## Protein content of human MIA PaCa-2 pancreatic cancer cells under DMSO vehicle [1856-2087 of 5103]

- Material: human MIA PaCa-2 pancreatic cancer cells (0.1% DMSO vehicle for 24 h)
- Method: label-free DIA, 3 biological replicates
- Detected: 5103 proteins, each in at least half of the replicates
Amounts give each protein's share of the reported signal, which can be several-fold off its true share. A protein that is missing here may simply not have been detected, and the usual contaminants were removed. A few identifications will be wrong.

| rank | symbol | protein | abundance (ppm) |
| --- | --- | --- | --- |
| 1856 | XRCC1 | DNA repair protein XRCC1 | 68 |
| 1857 | GATAD2A | Transcriptional repressor p66-alpha | 68 |
| 1858 | UBLCP1 | Ubiquitin-like domain-containing CTD phosphatase 1 | 68 |
| 1859 | ARL2 | ADP-ribosylation factor-like protein 2 | 68 |
| 1860 | CTR9 | RNA polymerase-associated protein CTR9 homolog | 68 |
| 1861 | PRKAR2A | cAMP-dependent protein kinase type II-alpha regulatory subunit | 68 |
| 1862 | LIN7C | Protein lin-7 homolog C | 68 |
| 1863 | PFDN6 | Prefoldin subunit 6 | 67 |
| 1864 | PTRH2 | Peptidyl-tRNA hydrolase 2, mitochondrial | 67 |
| 1865 | CD99 | CD99 antigen | 67 |
| 1866 | GRB2 | Growth factor receptor-bound protein 2 | 67 |
| 1867 | IGF2R | Cation-independent mannose-6-phosphate receptor | 67 |
| 1868 | POLR1D | DNA-directed RNA polymerases I and III subunit RPAC2 | 67 |
| 1869 | CHMP4B | Charged multivesicular body protein 4b | 67 |
| 1870 | TRABD | TraB domain-containing protein | 67 |
| 1871 | LIPA | Lysosomal acid lipase/cholesteryl ester hydrolase | 67 |
| 1872 | AGPAT5 | 1-acyl-sn-glycerol-3-phosphate acyltransferase epsilon | 67 |
| 1873 | PDPR | Pyruvate dehydrogenase phosphatase regulatory subunit, mitochondrial | 67 |
| 1874 | TENT4B | Terminal nucleotidyltransferase 4B | 67 |
| 1875 | SRSF5 | Serine/arginine-rich splicing factor 5 | 67 |
| 1876 | SEC31A | Protein transport protein Sec31A | 67 |
| 1877 | HSD17B12 | Very-long-chain 3-oxoacyl-CoA reductase | 67 |
| 1878 | RSU1 | Ras suppressor protein 1 | 67 |
| 1879 | TSPO | Translocator protein | 67 |
| 1880 | GOLGB1 | Golgin subfamily B member 1 | 67 |
| 1881 | AASDHPPT | L-aminoadipate-semialdehyde dehydrogenase-phosphopantetheinyl transferase | 67 |
| 1882 | MGST3 | Glutathione S-transferase 3, mitochondrial | 67 |
| 1883 | RAP1GDS1 | Rap1 GTPase-GDP dissociation stimulator 1 | 67 |
| 1884 | POP1 | Ribonucleases P/MRP protein subunit POP1 | 66 |
| 1885 | M6PR | Cation-dependent mannose-6-phosphate receptor | 66 |
| 1886 | RUFY1 | RUN and FYVE domain-containing protein 1 | 66 |
| 1887 | NDUFS7 | NADH dehydrogenase [ubiquinone] iron-sulfur protein 7, mitochondrial | 66 |
| 1888 | PIP5K1A | Phosphatidylinositol 4-phosphate 5-kinase type-1 alpha | 66 |
| 1889 | PLPBP | Pyridoxal phosphate homeostasis protein | 66 |
| 1890 | BCS1L | Mitochondrial chaperone BCS1 | 66 |
| 1891 | RSL24D1 | Probable ribosome biogenesis protein RLP24 | 66 |
| 1892 | GEMIN4 | Gem-associated protein 4 | 66 |
| 1893 | CARS1 | Cysteine--tRNA ligase, cytoplasmic | 66 |
| 1894 | SEC62 | Translocation protein SEC62 | 66 |
| 1895 | WBP11 | WW domain-binding protein 11 | 66 |
| 1896 | MSTO1 | Protein misato homolog 1 | 66 |
| 1897 | MTCH1 | Mitochondrial carrier homolog 1 | 66 |
| 1898 | HP1BP3 | Heterochromatin protein 1-binding protein 3 | 66 |
| 1899 | PRP4K | Serine/threonine-protein kinase PRP4 homolog | 66 |
| 1900 | WDR46 | WD repeat-containing protein 46 | 66 |
| 1901 | RFC3 | Replication factor C subunit 3 | 66 |
| 1902 | PPIL1 | Peptidyl-prolyl cis-trans isomerase-like 1 | 66 |
| 1903 | CKB | Creatine kinase B-type | 65 |
| 1904 | EXOSC1 | Exosome complex component CSL4 | 65 |
| 1905 | PCYOX1 | Prenylcysteine oxidase 1 | 65 |
| 1906 | BROX | BRO1 domain-containing protein BROX | 65 |
| 1907 | RPA3 | Replication protein A 14 kDa subunit | 65 |
| 1908 | TOMM5 | Mitochondrial import receptor subunit TOM5 homolog | 65 |
| 1909 | COA4 | Cytochrome c oxidase assembly factor 4 homolog, mitochondrial | 65 |
| 1910 | MED15 | Mediator of RNA polymerase II transcription subunit 15 | 65 |
| 1911 | RAB35 | Ras-related protein Rab-35 | 65 |
| 1912 | SERINC1 | Serine incorporator 1 | 65 |
| 1913 | PKN2 | Serine/threonine-protein kinase N2 | 65 |
| 1914 | KPNA1 | Importin subunit alpha-5 | 65 |
| 1915 | SEC11A | Signal peptidase complex catalytic subunit SEC11A | 65 |
| 1916 | BIN1 | Myc box-dependent-interacting protein 1 | 65 |
| 1917 | GGCT | Gamma-glutamylcyclotransferase | 65 |
| 1918 | PSME2 | Proteasome activator complex subunit 2 | 65 |
| 1919 | CMSS1 | Protein CMSS1 | 65 |
| 1920 | NRDC | Nardilysin | 65 |
| 1921 | GSPT2 | Eukaryotic peptide chain release factor GTP-binding subunit ERF3B | 65 |
| 1922 | COG1 | Conserved oligomeric Golgi complex subunit 1 | 65 |
| 1923 | FAM50A | Protein FAM50A | 65 |
| 1924 | CD9 | CD9 antigen | 65 |
| 1925 | CSNK2A2 | Casein kinase II subunit alpha' | 64 |
| 1926 | PTGR3 | Prostaglandin reductase 3 | 64 |
| 1927 | LRCH3 | DISP complex protein LRCH3 | 64 |
| 1928 | TMEM70 | Transmembrane protein 70, mitochondrial | 64 |
| 1929 | TMOD3 | Tropomodulin-3 | 64 |
| 1930 | XRCC4 | DNA repair protein XRCC4 | 64 |
| 1931 | EXOSC7 | Exosome complex component RRP42 | 64 |
| 1932 | SENP3 | Sentrin-specific protease 3 | 64 |
| 1933 | PEX14 | Peroxisomal membrane protein PEX14 | 64 |
| 1934 | DCUN1D5 | DCN1-like protein 5 | 64 |
| 1935 | MRPL4 | Large ribosomal subunit protein uL4m | 64 |
| 1936 | EXOSC5 | Exosome complex component RRP46 | 64 |
| 1937 | CORO1B | Coronin-1B | 64 |
| 1938 | MFAP1 | Microfibrillar-associated protein 1 | 64 |
| 1939 | BAX | Apoptosis regulator BAX | 64 |
| 1940 | RBBP5 | Retinoblastoma-binding protein 5 | 64 |
| 1941 | BLVRB | Flavin reductase (NADPH) | 64 |
| 1942 | UBA3 | NEDD8-activating enzyme E1 catalytic subunit | 64 |
| 1943 | NVL | Nuclear valosin-containing protein-like | 64 |
| 1944 | LARP4 | La-related protein 4 | 64 |
| 1945 | RDH14 | Retinol dehydrogenase 14 | 64 |
| 1946 | G3BP2 | Ras GTPase-activating protein-binding protein 2 | 63 |
| 1947 | DPP9 | Dipeptidyl peptidase 9 | 63 |
| 1948 | RNF20 | E3 ubiquitin-protein ligase BRE1A | 63 |
| 1949 | MAP1S | Microtubule-associated protein 1S | 63 |
| 1950 | LYRM7 | Complex III assembly factor LYRM7 | 63 |
| 1951 | STX7 | Syntaxin-7 | 63 |
| 1952 | MDN1 | Midasin | 63 |
| 1953 | CNN2 | Calponin-2 | 63 |
| 1954 | RAB13 | Ras-related protein Rab-13 | 63 |
| 1955 | ABCB7 | Iron-sulfur clusters transporter ABCB7, mitochondrial | 63 |
| 1956 | RRBP1 | Ribosome-binding protein 1 | 63 |
| 1957 | INF2 | Inverted formin-2 | 63 |
| 1958 | SUN1 | SUN domain-containing protein 1 | 63 |
| 1959 | WTAP | Pre-mRNA-splicing regulator WTAP | 63 |
| 1960 | MRPL10 | Large ribosomal subunit protein uL10m | 63 |
| 1961 | PSMG2 | Proteasome assembly chaperone 2 | 62 |
| 1962 | BID | BH3-interacting domain death agonist | 62 |
| 1963 | LPCAT1 | Lysophosphatidylcholine acyltransferase 1 | 62 |
| 1964 | GORASP2 | Golgi reassembly-stacking protein 2 | 62 |
| 1965 | TRIP6 | Thyroid receptor-interacting protein 6 | 62 |
| 1966 | ZC3HAV1 | Zinc finger CCCH-type antiviral protein 1 | 62 |
| 1967 | ENDOG | Endonuclease G, mitochondrial | 62 |
| 1968 | ARPC1A | Actin-related protein 2/3 complex subunit 1A | 62 |
| 1969 | CIP2A | Protein CIP2A | 62 |
| 1970 | FAM32A | Protein FAM32A | 62 |
| 1971 | RBM22 | Pre-mRNA-splicing factor RBM22 | 62 |
| 1972 | RBM28 | RNA-binding protein 28 | 62 |
| 1973 | WDR33 | pre-mRNA 3' end processing protein WDR33 | 62 |
| 1974 | ELOC | Elongin-C | 62 |
| 1975 | VPS4B | Vacuolar protein sorting-associated protein 4B | 62 |
| 1976 | WRNIP1 | ATPase WRNIP1 | 62 |
| 1977 | SEPTIN11 | Septin-11 | 62 |
| 1978 | TMED10 | Transmembrane emp24 domain-containing protein 10 | 62 |
| 1979 | DHX30 | ATP-dependent RNA helicase DHX30 | 62 |
| 1980 | RRAS | Ras-related protein R-Ras | 62 |
| 1981 | RHEB | GTP-binding protein Rheb | 62 |
| 1982 | SDF4 | 45 kDa calcium-binding protein | 61 |
| 1983 | SEC23IP | SEC23-interacting protein | 61 |
| 1984 | MRPS18A | Large ribosomal subunit protein mL66 | 61 |
| 1985 | DDX31 | ATP-dependent DNA helicase DDX31 | 61 |
| 1986 | CLPP | ATP-dependent Clp protease proteolytic subunit, mitochondrial | 61 |
| 1987 | WDR3 | WD repeat-containing protein 3 | 61 |
| 1988 | RBM12 | RNA-binding protein 12 | 61 |
| 1989 | PHAX | Phosphorylated adapter RNA export protein | 61 |
| 1990 | NCAPG | Condensin complex subunit 3 | 61 |
| 1991 | ASB6 | Ankyrin repeat and SOCS box protein 6 | 61 |
| 1992 | POLR1H | DNA-directed RNA polymerase I subunit RPA12 | 61 |
| 1993 | EEA1 | Early endosome antigen 1 | 61 |
| 1994 | NUMBL | Numb-like protein | 61 |
| 1995 | MRPS16 | Small ribosomal subunit protein bS16m | 61 |
| 1996 | SYAP1 | Synapse-associated protein 1 | 61 |
| 1997 | MRPL21 | Large ribosomal subunit protein bL21m | 61 |
| 1998 | MRPL13 | Large ribosomal subunit protein uL13m | 61 |
| 1999 | RPF2 | Ribosome production factor 2 homolog | 61 |
| 2000 | GPAT3 | Glycerol-3-phosphate acyltransferase 3 | 61 |
| 2001 | NOL10 | Nucleolar protein 10 | 60 |
| 2002 | POLR1F | DNA-directed RNA polymerase I subunit RPA43 | 60 |
| 2003 | CEPT1 | Choline/ethanolaminephosphotransferase 1 | 60 |
| 2004 | CFAP20 | Cilia- and flagella-associated protein 20 | 60 |
| 2005 | NOP53 | Ribosome biogenesis protein NOP53 | 60 |
| 2006 | RP2 | Protein XRP2 | 60 |
| 2007 | METAP1 | Methionine aminopeptidase 1 | 60 |
| 2008 | SDAD1 | Protein SDA1 homolog | 60 |
| 2009 | ORC2 | Origin recognition complex subunit 2 | 60 |
| 2010 | FASTKD2 | FAST kinase domain-containing protein 2, mitochondrial | 60 |
| 2011 | MAP1LC3B2/MAP1LC3B | Microtubule-associated protein 1 light chain 3 beta 2 | 60 |
| 2012 | FKBP8 | Peptidyl-prolyl cis-trans isomerase FKBP8 | 60 |
| 2013 | YTHDF3 | YTH domain-containing family protein 3 | 60 |
| 2014 | MRPL44 | Large ribosomal subunit protein mL44 | 60 |
| 2015 | PCNT | Pericentrin | 60 |
| 2016 | TMX2 | Thioredoxin-related transmembrane protein 2 | 60 |
| 2017 | BAZ1B | Tyrosine-protein kinase BAZ1B | 60 |
| 2018 | ILKAP | Integrin-linked kinase-associated serine/threonine phosphatase 2C | 60 |
| 2019 | FUNDC2 | FUN14 domain-containing protein 2 | 60 |
| 2020 | RAB9A | Ras-related protein Rab-9A | 59 |
| 2021 | EPHX1 | Epoxide hydrolase 1 | 59 |
| 2022 | VKORC1L1 | Vitamin K epoxide reductase complex subunit 1-like protein 1 | 59 |
| 2023 | STRBP | Spermatid perinuclear RNA-binding protein | 59 |
| 2024 | HJURP | Holliday junction recognition protein | 59 |
| 2025 | ISOC1 | Isochorismatase domain-containing protein 1 | 59 |
| 2026 | RPS15 | Small ribosomal subunit protein uS19 | 59 |
| 2027 | NLRP13 | NACHT, LRR and PYD domains-containing protein 13 | 59 |
| 2028 | SKIC8 | Superkiller complex protein 8 | 59 |
| 2029 | GAPVD1 | GTPase-activating protein and VPS9 domain-containing protein 1 | 59 |
| 2030 | HUWE1 | E3 ubiquitin-protein ligase HUWE1 | 59 |
| 2031 | HEXIM1 | Protein HEXIM1 | 59 |
| 2032 | DRG2 | Developmentally-regulated GTP-binding protein 2 | 59 |
| 2033 | RIC8A | Chaperone Ric-8A | 59 |
| 2034 | PRKAR1A | cAMP-dependent protein kinase type I-alpha regulatory subunit | 59 |
| 2035 | EIF4G3 | Eukaryotic translation initiation factor 4 gamma 3 | 59 |
| 2036 | GNS | N-acetylglucosamine-6-sulfatase | 59 |
| 2037 | NEK9 | Serine/threonine-protein kinase Nek9 | 59 |
| 2038 | CCDC47 | PAT complex subunit CCDC47 | 59 |
| 2039 | GFM2 | Ribosome-releasing factor 2, mitochondrial | 59 |
| 2040 | ADGRE5 | Adhesion G protein-coupled receptor E5 | 59 |
| 2041 | CLINT1 | Clathrin interactor 1 | 59 |
| 2042 | GPD1L | Glycerol-3-phosphate dehydrogenase 1-like protein | 59 |
| 2043 | DCTPP1 | dCTP pyrophosphatase 1 | 59 |
| 2044 | LRRFIP1 | Leucine-rich repeat flightless-interacting protein 1 | 59 |
| 2045 | GTF3C4 | General transcription factor 3C polypeptide 4 | 59 |
| 2046 | EIF2B5 | Translation initiation factor eIF2B subunit epsilon | 59 |
| 2047 | HYPK | Huntingtin-interacting protein K | 59 |
| 2048 | RANBP3 | Ran-binding protein 3 | 59 |
| 2049 | TWF2 | Twinfilin-2 | 59 |
| 2050 | SMNDC1 | Survival of motor neuron-related-splicing factor 30 | 59 |
| 2051 | SCRIB | Protein scribble homolog | 58 |
| 2052 | DNAAF5 | Dynein axonemal assembly factor 5 | 58 |
| 2053 | MRI1 | Methylthioribose-1-phosphate isomerase | 58 |
| 2054 | WDR26 | WD repeat-containing protein 26 | 58 |
| 2055 | TBL1XR1 | F-box-like/WD repeat-containing protein TBL1XR1 | 58 |
| 2056 | GOLIM4 | Golgi integral membrane protein 4 | 58 |
| 2057 | OSBPL8 | Oxysterol-binding protein-related protein 8 | 58 |
| 2058 | C11orf68 | UPF0696 protein C11orf68 | 58 |
| 2059 | RALB | Ras-related protein Ral-B | 58 |
| 2060 | CYRIB | CYFIP-related Rac1 interactor B | 58 |
| 2061 | ZC3H18 | Zinc finger CCCH domain-containing protein 18 | 58 |
| 2062 | MRPL15 | Large ribosomal subunit protein uL15m | 58 |
| 2063 | GPATCH4 | G patch domain-containing protein 4 | 58 |
| 2064 | BLMH | Bleomycin hydrolase | 58 |
| 2065 | HMCES | Abasic site processing protein HMCES | 58 |
| 2066 | GNG12 | Guanine nucleotide-binding protein G(I)/G(S)/G(O) subunit gamma-12 | 57 |
| 2067 | INTS13 | Integrator complex subunit 13 | 57 |
| 2068 | CRNKL1 | Crooked neck-like protein 1 | 57 |
| 2069 | MRPS9 | Small ribosomal subunit protein uS9m | 57 |
| 2070 | USP4 | Ubiquitin carboxyl-terminal hydrolase 4 | 57 |
| 2071 | FIP1L1 | Pre-mRNA 3'-end-processing factor FIP1 | 57 |
| 2072 | NPC2 | NPC intracellular cholesterol transporter 2 | 57 |
| 2073 | BPNT1 | 3'(2'),5'-bisphosphate nucleotidase 1 | 57 |
| 2074 | ATXN10 | Ataxin-10 | 57 |
| 2075 | GTF3C3 | General transcription factor 3C polypeptide 3 | 57 |
| 2076 | CHD1 | Chromodomain-helicase-DNA-binding protein 1 | 57 |
| 2077 | PPP5C | Serine/threonine-protein phosphatase 5 | 57 |
| 2078 | SLC25A10 | Mitochondrial dicarboxylate carrier | 57 |
| 2079 | XPOT | Exportin-T | 57 |
| 2080 | DHX37 | Probable ATP-dependent RNA helicase DHX37 | 57 |
| 2081 | NIF3L1 | NIF3-like protein 1 | 57 |
| 2082 | NOL6 | Nucleolar protein 6 | 57 |
| 2083 | PPME1 | Protein phosphatase methylesterase 1 | 57 |
| 2084 | VPS26B | Vacuolar protein sorting-associated protein 26B | 57 |
| 2085 | ACACA | Acetyl-CoA carboxylase 1 | 57 |
| 2086 | TTC4 | Tetratricopeptide repeat protein 4 | 57 |
| 2087 | NDUFS8 | NADH dehydrogenase [ubiquinone] iron-sulfur protein 8, mitochondrial | 57 |